**Drosophila melanogaster CG1371 (Nodal modulator 3)**

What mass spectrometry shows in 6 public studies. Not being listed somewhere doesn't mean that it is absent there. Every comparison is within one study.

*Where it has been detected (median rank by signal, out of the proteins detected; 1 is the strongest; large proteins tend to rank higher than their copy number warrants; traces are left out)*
- head — no. 660 of 5300 (1 study)
- embryo — no. 360 of 1600 (1 study)
- whole body — no. 690 of 3100 (1 study)
- midgut — no. 670 of 2400 (1 study)
- male accessory gland — no. 740 of 1500 (1 study)
- female reproductive tract — no. 1000 of 1700 (1 study)

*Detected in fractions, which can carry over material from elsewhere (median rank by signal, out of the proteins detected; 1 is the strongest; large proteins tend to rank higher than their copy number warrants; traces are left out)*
- embryo, nucleus — no. 510 of 3600 (1 study)